Whole-cell proteome of serum-starved human HepG2 liver cancer cells [1-454 of 9547]

HepG2 is a human liver cancer cell line that keeps many hepatocyte functions and is widely used as a model of liver cells. Cells were grown to about 80% confluence, kept 48 h without a medium change, serum-starved for 4 h and lysed without restimulation. Unenriched tryptic digests of the whole lysate were measured by label-free data-independent acquisition.

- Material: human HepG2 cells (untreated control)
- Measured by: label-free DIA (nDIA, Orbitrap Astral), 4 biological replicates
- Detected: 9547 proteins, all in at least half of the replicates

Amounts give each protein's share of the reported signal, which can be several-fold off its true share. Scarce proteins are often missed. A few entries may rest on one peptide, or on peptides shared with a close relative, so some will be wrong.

H4C1 (Histone H4): 2.1%; ACTB (Actin, cytoplasmic 1): 1.4%; H2AC4/H2AC25 (Histone H2A type 1-B/E): 1.3%; H3C1 (Histone H3.1): 1.2%; H2BC21 (Histone H2B type 2-E): 1.2%; EEF1A1 (Elongation factor 1-alpha 1): 1%; H1-3 (Histone H1.3): 0.88%; GAPDH (Glyceraldehyde-3-phosphate dehydrogenase): 0.86%; H2BC12L (Histone H2B type F-S): 0.82%.
TUBA1B (Tubulin alpha-1B chain): 0.78%; HSP90AB1 (Heat shock protein HSP 90-beta): 0.55%; TUBB4B (Tubulin beta-4B chain): 0.53%; RPS13 (Small ribosomal subunit protein uS15): 0.43%; CFL1 (Cofilin-1): 0.42%; PFN1 (Profilin-1): 0.42%; RPS27A (Ubiquitin-ribosomal protein eS31 fusion protein): 0.41%; ENO1 (Alpha-enolase): 0.39%; TUBB (Tubulin beta chain): 0.37%.
PKM (Pyruvate kinase PKM): 0.37%; HSPA1A/HSPA1B (Heat shock 70 kDa protein 1A): 0.37%; PPIA (Peptidyl-prolyl cis-trans isomerase A): 0.36%; PRDX1 (Peroxiredoxin-1): 0.35%; LDHA (L-lactate dehydrogenase A chain): 0.35%; HSPD1 (60 kDa heat shock protein, mitochondrial): 0.31%; TRAP1 (Heat shock protein 75 kDa, mitochondrial): 0.29%; YWHAB (14-3-3 protein beta/alpha): 0.28%; KRT8 (Keratin, type II cytoskeletal 8): 0.27%.
HSPA5 (Endoplasmic reticulum chaperone BiP): 0.27%; HSPE1 (10 kDa heat shock protein, mitochondrial): 0.26%; PPIB (Peptidyl-prolyl cis-trans isomerase B): 0.26%; ALDOA (Fructose-bisphosphate aldolase A): 0.24%; HSPA8 (Heat shock cognate 71 kDa protein): 0.24%; TPI1 (Triosephosphate isomerase): 0.24%; NCL (Nucleolin): 0.24%; RPL7 (Large ribosomal subunit protein uL30): 0.24%; RAN (GTP-binding nuclear protein Ran): 0.23%.
TXN (Thioredoxin): 0.23%; CLIC1 (Chloride intracellular channel protein 1): 0.22%; ATP5F1A (ATP synthase F(1) complex subunit alpha, mitochondrial): 0.22%; ACTG1 (Actin, cytoplasmic 2): 0.22%; SLC25A5 (ADP/ATP translocase 2): 0.22%; RPL15 (Large ribosomal subunit protein eL15): 0.22%; ARF3 (ADP-ribosylation factor 3): 0.22%; PEBP1 (Phosphatidylethanolamine-binding protein 1): 0.22%; RAB1B (Ras-related protein Rab-1B): 0.22%.
HNRNPA2B1 (Heterogeneous nuclear ribonucleoproteins A2/B1): 0.21%; HSP90AA1 (Heat shock protein HSP 90-alpha): 0.21%; HNRNPCL3/HNRNPCL4 (Heterogeneous nuclear ribonucleoprotein C-like 3): 0.19%; PHB1 (Prohibitin 1): 0.19%; EIF4A2 (Eukaryotic initiation factor 4A-II): 0.19%; PGK1 (Phosphoglycerate kinase 1): 0.19%; KRT18 (Keratin, type I cytoskeletal 18): 0.19%; CBR3 (Carbonyl reductase [NADPH] 3): 0.19%; HSP90B1 (Endoplasmin): 0.19%.
RPS25 (Small ribosomal subunit protein eS25): 0.19%; NME2 (Nucleoside diphosphate kinase B): 0.19%; NPM1 (Nucleophosmin): 0.18%; PRDX3 (Thioredoxin-dependent peroxide reductase, mitochondrial): 0.18%; RPS16 (Small ribosomal subunit protein uS9): 0.18%; ANXA5 (Annexin A5): 0.18%; H1-5 (Histone H1.5): 0.18%; RPS7 (Small ribosomal subunit protein eS7): 0.18%; VDAC2 (Non-selective voltage-gated ion channel VDAC2): 0.17%.
PRDX6 (Peroxiredoxin-6): 0.17%; H1-2 (Histone H1.2): 0.17%; HSPA9 (Stress-70 protein, mitochondrial): 0.17%; HSP90AB2P (Putative heat shock protein HSP 90-beta 2): 0.17%; HNRNPA1 (Heterogeneous nuclear ribonucleoprotein A1): 0.17%; RPL7A (Large ribosomal subunit protein eL8): 0.16%; RPLP2 (Large ribosomal subunit protein P2): 0.16%; EIF5A (Eukaryotic translation initiation factor 5A-1): 0.16%; RACK1 (Small ribosomal subunit protein RACK1): 0.16%.
RPS10 (Small ribosomal subunit protein eS10): 0.16%; PCBP1 (Poly(rC)-binding protein 1): 0.15%; CEACAM5 (Cell adhesion molecule CEACAM5): 0.15%; ATP5F1B (ATP synthase F(1) complex subunit beta, mitochondrial): 0.15%; RPL31 (Large ribosomal subunit protein eL31): 0.15%; YWHAZ (14-3-3 protein zeta/delta): 0.15%; PSAT1 (Phosphoserine aminotransferase): 0.15%; ENO3 (Beta-enolase): 0.15%; RPL4 (Large ribosomal subunit protein uL4): 0.15%.
EEF2 (Elongation factor 2): 0.15%; RPSA (Small ribosomal subunit protein uS2): 0.15%; RPL6 (Large ribosomal subunit protein eL6): 0.15%; PDIA6 (Protein disulfide-isomerase A6): 0.15%; DDOST (Dolichyl-diphosphooligosaccharide--protein glycosyltransferase 48 kDa subunit): 0.14%; MIF (Macrophage migration inhibitory factor): 0.14%; RPL27A (Large ribosomal subunit protein uL15): 0.14%; MDH2 (Malate dehydrogenase, mitochondrial): 0.14%; RPL18 (Large ribosomal subunit protein eL18): 0.14%.
HNRNPU (Heterogeneous nuclear ribonucleoprotein U): 0.14%; TPM3 (Tropomyosin alpha-3 chain): 0.14%; P4HB (Protein disulfide-isomerase): 0.14%; AHCY (Adenosylhomocysteinase): 0.14%; ERP29 (Endoplasmic reticulum resident protein 29): 0.14%; H2AZ1/H2AZ2 (Histone H2A.Z): 0.14%; HMGB1 (High mobility group protein B1): 0.14%; RPS3 (Small ribosomal subunit protein uS3): 0.14%; RPL22 (Large ribosomal subunit protein eL22): 0.14%.
HNRNPK (Heterogeneous nuclear ribonucleoprotein K): 0.13%; KRT19 (Keratin, type I cytoskeletal 19): 0.13%; RPS14 (Small ribosomal subunit protein uS11): 0.13%; DDX39A (ATP-dependent RNA helicase DDX39A): 0.13%; RPLP0 (Large ribosomal subunit protein uL10): 0.13%; PHGDH (D-3-phosphoglycerate dehydrogenase): 0.13%; HNRNPDL (Heterogeneous nuclear ribonucleoprotein D-like): 0.13%; PDIA3 (Protein disulfide-isomerase A3): 0.13%; CTSD (Cathepsin D): 0.12%.
EEF1G (Elongation factor 1-gamma): 0.12%; HNRNPC (Heterogeneous nuclear ribonucleoproteins C1/C2): 0.12%; HNRNPD (Heterogeneous nuclear ribonucleoprotein D0): 0.12%; RPS2 (Small ribosomal subunit protein uS5): 0.12%; RPS19 (Small ribosomal subunit protein eS19): 0.12%; RPS8 (Small ribosomal subunit protein eS8): 0.12%; PGAM1 (Phosphoglycerate mutase 1): 0.12%; RPL23A (Large ribosomal subunit protein uL23): 0.12%; RPL9 (Large ribosomal subunit protein uL6): 0.12%.
CANX (Calnexin): 0.11%; ATP5PD (ATP synthase peripheral stalk subunit d, mitochondrial): 0.11%; APOL4 (Apolipoprotein L4): 0.11%; VDAC1 (Non-selective voltage-gated ion channel VDAC1): 0.11%; TUBB2A (Tubulin beta-2A chain): 0.11%; BSG (Basigin): 0.11%; YWHAE (14-3-3 protein epsilon): 0.11%; RHOC (Rho-related GTP-binding protein RhoC): 0.11%; LRRC59 (Leucine-rich repeat-containing protein 59): 0.11%.
VDAC3 (Non-selective voltage-gated ion channel VDAC3): 0.11%; DAD1 (Dolichyl-diphosphooligosaccharide--protein glycosyltransferase subunit DAD1): 0.11%; GLUD1 (Glutamate dehydrogenase 1, mitochondrial): 0.11%; CS (Citrate synthase, mitochondrial): 0.11%; HNRNPM (Heterogeneous nuclear ribonucleoprotein M): 0.11%; H1-4 (Histone H1.4): 0.11%; RPS4X (Small ribosomal subunit protein eS4, X isoform): 0.11%; CCT6A (T-complex protein 1 subunit zeta): 0.11%; H3-7 (Histone H3-7): 0.11%.
PKLR (Pyruvate kinase PKLR): 0.11%; PABPC1 (Polyadenylate-binding protein 1): 0.11%; PRDX2 (Peroxiredoxin-2): 0.1%; CLTC (Clathrin heavy chain 1): 0.1%; PDIA4 (Protein disulfide-isomerase A4): 0.1%; RPS18 (Small ribosomal subunit protein uS13): 0.1%; HNRNPH1 (Heterogeneous nuclear ribonucleoprotein H): 0.1%; BANF1 (Barrier-to-autointegration factor): 0.1%; CALU (Calumenin): 0.1%.
RPL14 (Large ribosomal subunit protein eL14): 0.1%; SOD2 (Superoxide dismutase [Mn], mitochondrial): 0.1%; FASN (Fatty acid synthase): 0.099%; RPL26 (Large ribosomal subunit protein uL24): 0.099%; VCP (Transitional endoplasmic reticulum ATPase): 0.099%; PAICS (Bifunctional phosphoribosylaminoimidazole carboxylase/phosphoribosylaminoimidazole succinocarboxamide synthetase): 0.099%; RPS6 (Small ribosomal subunit protein eS6): 0.099%; COX7C (Cytochrome c oxidase subunit 7C, mitochondrial): 0.097%; ST13 (Hsc70-interacting protein): 0.097%.
FAU (Ubiquitin-like FUBI-ribosomal protein eS30 fusion protein): 0.097%; RPL13A (Large ribosomal subunit protein uL13): 0.097%; RPL17 (Large ribosomal subunit protein uL22): 0.097%; RPS15A (Small ribosomal subunit protein uS8): 0.097%; RPL13 (Large ribosomal subunit protein eL13): 0.096%; AKR1C1 (Aldo-keto reductase family 1 member C1): 0.096%; CALML3 (Calmodulin-like protein 3): 0.096%; ACTN1 (Alpha-actinin-1): 0.096%; CCT2 (T-complex protein 1 subunit beta): 0.096%.
RPS9 (Small ribosomal subunit protein uS4): 0.095%; RPLP1 (Large ribosomal subunit protein P1): 0.095%; S100A11 (Protein S100-A11): 0.094%; PRDX4 (Peroxiredoxin-4): 0.094%; RPL11 (Large ribosomal subunit protein uL5): 0.093%; TKT (Transketolase): 0.091%; COX5B (Cytochrome c oxidase subunit 5B, mitochondrial): 0.09%; SSB (Lupus La protein): 0.09%; MDH1 (Malate dehydrogenase, cytoplasmic): 0.09%.
RPS28 (Small ribosomal subunit protein eS28): 0.089%; ANP32A (Acidic leucine-rich nuclear phosphoprotein 32 family member A): 0.089%; PHB2 (Prohibitin-2): 0.089%; DHX9 (ATP-dependent RNA helicase A): 0.089%; GOT2 (Aspartate aminotransferase, mitochondrial): 0.088%; NME1 (Nucleoside diphosphate kinase A): 0.088%; XRCC5 (X-ray repair cross-complementing protein 5): 0.087%; DPYSL5 (Dihydropyrimidinase-related protein 5): 0.086%; GANAB (Neutral alpha-glucosidase AB): 0.086%.
TUFM (Elongation factor Tu, mitochondrial): 0.086%; ARF4 (ADP-ribosylation factor 4): 0.086%; RDX (Radixin): 0.086%; TXNDC5 (Thioredoxin domain-containing protein 5): 0.085%; RPL24 (Large ribosomal subunit protein eL24): 0.084%; SRSF3 (Serine/arginine-rich splicing factor 3): 0.083%; RPS20 (Small ribosomal subunit protein uS10): 0.082%; KRT7 (Keratin, type II cytoskeletal 7): 0.082%; GDI2 (Rab GDP dissociation inhibitor beta): 0.081%.
PTBP1 (Polypyrimidine tract-binding protein 1): 0.081%; TAF15 (TATA-binding protein-associated factor 2N): 0.081%; MYH10 (Myosin-10): 0.081%; PRDX5 (Peroxiredoxin-5, mitochondrial): 0.081%; UGDH (UDP-glucose 6-dehydrogenase): 0.081%; RPL21 (Large ribosomal subunit protein eL21): 0.08%; ILF2 (Interleukin enhancer-binding factor 2): 0.08%; XRCC6 (X-ray repair cross-complementing protein 6): 0.079%; YWHAQ (14-3-3 protein theta): 0.078%.
CALR (Calreticulin): 0.078%; RPL28 (Large ribosomal subunit protein eL28): 0.078%; GSTO1 (Glutathione S-transferase omega-1): 0.077%; RPL27 (Large ribosomal subunit protein eL27): 0.077%; SHMT2 (Serine hydroxymethyltransferase, mitochondrial): 0.077%; DDX5 (Probable ATP-dependent RNA helicase DDX5): 0.076%; CCT8 (T-complex protein 1 subunit theta): 0.076%; SNRPD3 (Small nuclear ribonucleoprotein Sm D3): 0.076%; WDR1 (WD repeat-containing protein 1): 0.076%.
RPL19 (Large ribosomal subunit protein eL19): 0.076%; FLNB (Filamin-B): 0.076%; CSE1L (Exportin-2): 0.076%; SOD1 (Superoxide dismutase [Cu-Zn]): 0.076%; SGSM2 (Small G protein signaling modulator 2): 0.075%; ALDOC (Fructose-bisphosphate aldolase C): 0.075%; HNRNPA3 (Heterogeneous nuclear ribonucleoprotein A3): 0.074%; GPI (Glucose-6-phosphate isomerase): 0.073%; APEX1 (DNA repair nuclease/redox regulator APEX1): 0.073%.
CLTCL1 (Clathrin heavy chain 2): 0.073%; NQO1 (NAD(P)H dehydrogenase [quinone] 1): 0.073%; ACTN4 (Alpha-actinin-4): 0.073%; HMGB3 (High mobility group protein B3): 0.072%; SLC3A2 (Amino acid transporter heavy chain SLC3A2): 0.072%; ARHGDIA (Rho GDP-dissociation inhibitor 1): 0.072%; RPL12 (Large ribosomal subunit protein uL11): 0.072%; RPL38 (Large ribosomal subunit protein eL38): 0.072%; PSMA8 (Proteasome subunit alpha-type 8): 0.072%.
PYCR1 (Pyrroline-5-carboxylate reductase 1, mitochondrial): 0.072%; PRKCSH (Glucosidase 2 subunit beta): 0.071%; RPL10A (Large ribosomal subunit protein uL1): 0.071%; PSME1 (Proteasome activator complex subunit 1): 0.071%; H1-0 (Histone H1.0): 0.071%; DBI (Acyl-CoA-binding protein): 0.071%; LAMP2 (Lysosome-associated membrane glycoprotein 2): 0.071%; ATP5PO (ATP synthase peripheral stalk subunit OSCP, mitochondrial): 0.071%; PGD (6-phosphogluconate dehydrogenase, decarboxylating): 0.071%.
ATP1A3 (Sodium/potassium-transporting ATPase subunit alpha-3): 0.071%; SETSIP (Protein SETSIP): 0.071%; RPS3A (Small ribosomal subunit protein eS1): 0.071%; EEF1D (Elongation factor 1-delta): 0.07%; STMN1 (Stathmin): 0.07%; MT-CO2 (Cytochrome c oxidase subunit 2): 0.07%; RPN1 (Dolichyl-diphosphooligosaccharide--protein glycosyltransferase subunit 1): 0.069%; EEF1B2 (Elongation factor 1-beta): 0.069%; CCT3 (T-complex protein 1 subunit gamma): 0.069%.
SAR1B (Small COPII coat GTPase SAR1B): 0.068%; MTHFD1 (C-1-tetrahydrofolate synthase, cytoplasmic): 0.068%; RPL8 (Large ribosomal subunit protein uL2): 0.068%; ATP1A1 (Sodium/potassium-transporting ATPase subunit alpha-1): 0.068%; NACA (Nascent polypeptide-associated complex subunit alpha, muscle-specific form): 0.068%; ETFB (Electron transfer flavoprotein subunit beta): 0.067%; SNRPD2 (Small nuclear ribonucleoprotein Sm D2): 0.067%; TALDO1 (Transaldolase): 0.067%; APRT (Adenine phosphoribosyltransferase): 0.066%.
RPS12 (Small ribosomal subunit protein eS12): 0.066%; EIF4A1 (Eukaryotic initiation factor 4A-I): 0.066%; RAB11B (Ras-related protein Rab-11B): 0.066%; UQCRC1 (Cytochrome b-c1 complex subunit 1, mitochondrial): 0.065%; ANXA6 (Annexin A6): 0.065%; LAMP1 (Lysosome-associated membrane glycoprotein 1): 0.064%; IDH2 (Isocitrate dehydrogenase [NADP], mitochondrial): 0.064%; EFTUD2 (116 kDa U5 small nuclear ribonucleoprotein component): 0.064%; ERH (Enhancer of rudimentary homolog): 0.063%.
CALM1/CALM2/CALM3 (Calmodulin-1): 0.063%; GSPT2 (Eukaryotic peptide chain release factor GTP-binding subunit ERF3B): 0.063%; LRPPRC (Leucine-rich PPR motif-containing protein, mitochondrial): 0.063%; SFPQ (Splicing factor, proline- and glutamine-rich): 0.063%; STIP1 (Stress-induced-phosphoprotein 1): 0.063%; LMNA (Prelamin-A/C): 0.063%; CYB5R3 (NADH-cytochrome b5 reductase 3): 0.063%; RPL23 (Large ribosomal subunit protein uL14): 0.063%; CKAP4 (Cytoskeleton-associated protein 4): 0.063%.
RAB7A (Ras-related protein Rab-7a): 0.062%; PA2G4 (Proliferation-associated protein 2G4): 0.062%; ETFA (Electron transfer flavoprotein subunit alpha, mitochondrial): 0.062%; RSL1D1 (Ribosomal L1 domain-containing protein 1): 0.062%; DHRS2 (Dehydrogenase/reductase SDR family member 2, mitochondrial): 0.062%; PCBP2 (Poly(rC)-binding protein 2): 0.062%; ADH5 (Alcohol dehydrogenase class-3): 0.062%; RPN2 (Dolichyl-diphosphooligosaccharide--protein glycosyltransferase subunit 2): 0.062%; IGF2BP1 (Insulin-like growth factor 2 mRNA-binding protein 1): 0.061%.
PTGES3 (Prostaglandin E synthase 3): 0.061%; SERPINH1 (Serpin H1): 0.061%; RPL5 (Large ribosomal subunit protein uL18): 0.061%; LASP1 (LIM and SH3 domain protein 1): 0.06%; CCT4 (T-complex protein 1 subunit delta): 0.06%; CAPZA1 (F-actin-capping protein subunit alpha-1): 0.06%; C1QBP (Complement component 1 Q subcomponent-binding protein, mitochondrial): 0.06%; RPS26 (Small ribosomal subunit protein eS26): 0.06%; ACP1 (Low molecular weight phosphotyrosine protein phosphatase): 0.06%.
EEF1E1 (Eukaryotic translation elongation factor 1 epsilon-1): 0.059%; ATP1A2 (Sodium/potassium-transporting ATPase subunit alpha-2): 0.059%; PSMA1 (Proteasome subunit alpha type-1): 0.059%; MACROH2A1 (Core histone macro-H2A.1): 0.059%; LAP3 (Cytosol aminopeptidase): 0.058%; SRSF1 (Serine/arginine-rich splicing factor 1): 0.058%; TCP1 (T-complex protein 1 subunit alpha): 0.058%; PYGM (Glycogen phosphorylase, muscle form): 0.058%; HMGA1 (High mobility group protein HMG-I/HMG-Y): 0.058%.
TPD52L2 (Tumor protein D54): 0.058%; HNRNPL (Heterogeneous nuclear ribonucleoprotein L): 0.058%; SLC25A6 (ADP/ATP translocase 3): 0.058%; OLA1 (Obg-like ATPase 1): 0.057%; ATIC (Bifunctional purine biosynthesis protein ATIC): 0.057%; COX4I1 (Cytochrome c oxidase subunit 4 isoform 1, mitochondrial): 0.057%; AK5 (Adenylate kinase isoenzyme 5): 0.057%; MYL6B (Myosin light chain 6B): 0.057%; ATP5ME (ATP synthase F(0) complex subunit e, mitochondrial): 0.056%.
CCT7 (T-complex protein 1 subunit eta): 0.056%; ARPC4 (Actin-related protein 2/3 complex subunit 4): 0.056%; SRM (Spermidine synthase): 0.056%; EML4 (Echinoderm microtubule-associated protein-like 4): 0.055%; AHNAK (Neuroblast differentiation-associated protein AHNAK): 0.055%; PPA1 (Inorganic pyrophosphatase): 0.055%; PSMA6 (Proteasome subunit alpha type-6): 0.055%; MOGS (Mannosyl-oligosaccharide glucosidase): 0.055%; SRSF7 (Serine/arginine-rich splicing factor 7): 0.055%.
CYCS (Cytochrome c): 0.055%; KHSRP (Far upstream element-binding protein 2): 0.055%; RPS11 (Small ribosomal subunit protein uS17): 0.055%; PSMA3 (Proteasome subunit alpha type-3): 0.054%; HADHB (Trifunctional enzyme subunit beta, mitochondrial): 0.054%; PARK7 (Parkinson disease protein 7): 0.054%; TPM4 (Tropomyosin alpha-4 chain): 0.054%; YBX1 (Y-box-binding protein 1): 0.054%; PSMB6 (Proteasome subunit beta type-6): 0.054%.
SLIRP (SRA stem-loop-interacting RNA-binding protein, mitochondrial): 0.053%; RPS24 (Small ribosomal subunit protein eS24): 0.053%; AK3 (GTP:AMP phosphotransferase AK3, mitochondrial): 0.053%; SUB1 (Activated RNA polymerase II transcriptional coactivator p15): 0.053%; RPL3 (Large ribosomal subunit protein uL3): 0.053%; APMAP (Adipocyte plasma membrane-associated protein): 0.053%; HMGB2 (High mobility group protein B2): 0.052%; ANXA4 (Annexin A4): 0.052%; TUBA3C/TUBA3D (Tubulin alpha-3C chain): 0.052%.
UBA1 (Ubiquitin-like modifier-activating enzyme 1): 0.052%; FKBP3 (Peptidyl-prolyl cis-trans isomerase FKBP3): 0.052%; FSCN1 (Fascin): 0.052%; ACSL3 (Fatty acid CoA ligase Acsl3): 0.052%; H2AC21 (Histone H2A type 2-B): 0.052%; SSBP1 (Single-stranded DNA-binding protein, mitochondrial): 0.052%; DDX3Y (ATP-dependent RNA helicase DDX3Y): 0.052%; PSMA5 (Proteasome subunit alpha type-5): 0.052%; TUBA1C (Tubulin alpha-1C chain): 0.051%.
RALY (RNA-binding protein Raly): 0.051%; FABP5 (Fatty acid-binding protein 5): 0.051%; RBMX (RNA-binding motif protein, X chromosome): 0.051%; RPL29 (Large ribosomal subunit protein eL29): 0.051%; ILF3 (Interleukin enhancer-binding factor 3): 0.051%; RPL35 (Large ribosomal subunit protein uL29): 0.05%; ACAT2 (Acetyl-CoA acetyltransferase, cytosolic): 0.05%; KPNB1 (Importin subunit beta-1): 0.05%; CAP1 (Adenylyl cyclase-associated protein 1): 0.05%.
LMNB1 (Lamin-B1): 0.05%; HADHA (Trifunctional enzyme subunit alpha, mitochondrial): 0.05%; IDH1 (Isocitrate dehydrogenase [NADP] cytoplasmic): 0.05%; U2AF2 (Splicing factor U2AF 65 kDa subunit): 0.05%; PRKDC (DNA-dependent protein kinase catalytic subunit): 0.05%; RRBP1 (Ribosome-binding protein 1): 0.05%; HSD17B12 (Very-long-chain 3-oxoacyl-CoA reductase): 0.049%; RUVBL1 (RuvB-like 1): 0.049%; GALM (Galactose mutarotase): 0.049%.
CYB5A (Cytochrome b5): 0.049%; SLC25A3 (Solute carrier family 25 member 3): 0.049%; CPNE1 (Copine-1): 0.049%; PCK2 (Phosphoenolpyruvate carboxykinase [GTP], mitochondrial): 0.049%; MYL6 (Myosin light polypeptide 6): 0.049%; FDPS (Farnesyl pyrophosphate synthase): 0.048%; TUBB6 (Tubulin beta-6 chain): 0.048%; RAD23B (UV excision repair protein RAD23 homolog B): 0.048%; RTN4 (Reticulon-4): 0.048%.
COX5A (Cytochrome c oxidase subunit 5A, mitochondrial): 0.048%; CACYBP (Calcyclin-binding protein): 0.048%; TMPO (Lamina-associated polypeptide 2, isoform alpha): 0.048%; GLO1 (Lactoylglutathione lyase): 0.048%; HYOU1 (Hypoxia up-regulated protein 1): 0.048%; TIMM13 (Mitochondrial import inner membrane translocase subunit Tim13): 0.048%; ATP5F1C (ATP synthase F(1) complex subunit gamma, mitochondrial): 0.048%; CARHSP1 (Calcium-regulated heat-stable protein 1): 0.047%; GLRX3 (Glutaredoxin-3): 0.047%.
RPL36 (Large ribosomal subunit protein eL36): 0.047%; PSMA4 (Proteasome subunit alpha type-4): 0.047%; FBL (rRNA 2'-O-methyltransferase fibrillarin): 0.047%; ALYREF (THO complex subunit 4): 0.047%; LMAN2 (Vesicular integral-membrane protein VIP36): 0.047%; SNRPD1 (Small nuclear ribonucleoprotein Sm D1): 0.047%; HSPA4 (Heat shock 70 kDa protein 4): 0.047%; UBE2V1 (Ubiquitin-conjugating enzyme E2 variant 1): 0.047%; HNRNPA0 (Heterogeneous nuclear ribonucleoprotein A0): 0.046%.
SARS1 (Serine--tRNA ligase, cytoplasmic): 0.046%; KRT14 (Keratin, type I cytoskeletal 14): 0.046%; DARS1 (Aspartate--tRNA ligase, cytoplasmic): 0.046%; GOT1 (Aspartate aminotransferase, cytoplasmic): 0.046%; ALDH1B1 (Aldehyde dehydrogenase X, mitochondrial): 0.046%; NEDD8 (Ubiquitin-like protein NEDD8): 0.046%; RPS5 (Small ribosomal subunit protein uS7): 0.046%; ACAA2 (3-ketoacyl-CoA thiolase, mitochondrial): 0.046%; ESD (S-formylglutathione hydrolase): 0.046%.
CNDP2 (Cytosolic non-specific dipeptidase): 0.045%; RPL35A (Large ribosomal subunit protein eL33): 0.045%; MARS1 (Methionine--tRNA ligase, cytoplasmic): 0.045%; PSMC1 (26S proteasome regulatory subunit 4): 0.045%; FEN1 (Flap endonuclease 1): 0.045%; SYNCRIP (Heterogeneous nuclear ribonucleoprotein Q): 0.045%; ACLY (ATP-citrate synthase): 0.045%; ATP5PB (ATP synthase peripheral stalk subunit b, mitochondrial): 0.045%; CTBP2 (C-terminal-binding protein 2): 0.045%.
TXNDC17 (Thioredoxin domain-containing protein 17): 0.044%; MATR3 (Matrin-3): 0.044%; ALDH2 (Aldehyde dehydrogenase, mitochondrial): 0.044%; HADH (Hydroxyacyl-coenzyme A dehydrogenase, mitochondrial): 0.044%; SULT2A1 (Sulfotransferase 2A1): 0.044%; DDX21 (Nucleolar RNA helicase 2): 0.044%; SND1 (Staphylococcal nuclease domain-containing protein 1): 0.044%; FH (Fumarate hydratase, mitochondrial): 0.044%; GNAI1 (Guanine nucleotide-binding protein G(i) subunit alpha-1): 0.044%.
RPS17 (Small ribosomal subunit protein eS17): 0.044%; SFXN1 (Sideroflexin-1): 0.044%; RPS10P5 (Putative ribosomal protein eS10-like): 0.044%; PSMC3 (26S proteasome regulatory subunit 6A): 0.044%; HNRNPAB (Heterogeneous nuclear ribonucleoprotein A/B): 0.044%; G6PD (Glucose-6-phosphate 1-dehydrogenase): 0.043%; NONO (Non-POU domain-containing octamer-binding protein): 0.043%; MYRIP (Rab effector MyRIP): 0.043%; DPYSL3 (Dihydropyrimidinase-related protein 3): 0.043%.
ATP5MG (ATP synthase F(0) complex subunit g, mitochondrial): 0.043%; DPYSL2 (Dihydropyrimidinase-related protein 2): 0.043%; VAT1 (Synaptic vesicle membrane protein VAT-1 homolog): 0.043%; FLNA (Filamin-A): 0.043%; TMSB10 (Thymosin beta-10): 0.043%; RPL34 (Large ribosomal subunit protein eL34): 0.043%; COPA (Coatomer subunit alpha): 0.043%; ALDH18A1 (Delta-1-pyrroline-5-carboxylate synthase): 0.043%; HMGA2 (High mobility group protein HMGI-C): 0.043%.
PPP1CA (Serine/threonine-protein phosphatase PP1-alpha catalytic subunit): 0.042%; HNRNPR (Heterogeneous nuclear ribonucleoprotein R): 0.042%; EPHA7 (Ephrin type-A receptor 7): 0.042%; IMPDH2 (Inosine-5'-monophosphate dehydrogenase 2): 0.042%; ATP6V0D2 (V-type proton ATPase subunit d 2): 0.042%; RPS23 (Small ribosomal subunit protein uS12): 0.042%; ACOT1 (Acyl-coenzyme A thioesterase 1): 0.042%; HSD17B4 (Peroxisomal multifunctional enzyme type 2): 0.042%; POR (NADPH--cytochrome P450 reductase): 0.042%.
CRYZ (Quinone oxidoreductase): 0.042%; PABPN1 (Polyadenylate-binding protein 2): 0.041%; SPTAN1 (Spectrin alpha chain, non-erythrocytic 1): 0.041%; CTSB (Cathepsin B): 0.041%; ALDH7A1 (Alpha-aminoadipic semialdehyde dehydrogenase): 0.041%; KRT38 (Keratin, type I cuticular Ha8): 0.041%, found in 3 of 4; EZR (Ezrin): 0.041%; TOP1 (DNA topoisomerase 1): 0.041%; NPEPPS (Puromycin-sensitive aminopeptidase): 0.041%.
PSMC5 (26S proteasome regulatory subunit 8): 0.041%; BLVRA (Biliverdin reductase A): 0.041%; ACAT1 (Acetyl-CoA acetyltransferase, mitochondrial): 0.041%; PSMB1 (Proteasome subunit beta type-1): 0.041%.

The most abundant rows are histones, cytoskeletal proteins, chaperones and glycolytic enzymes, as in most cultured cells. Hepatocyte proteins such as asialoglycoprotein receptor 2 and histidine ammonia-lyase are detected further down.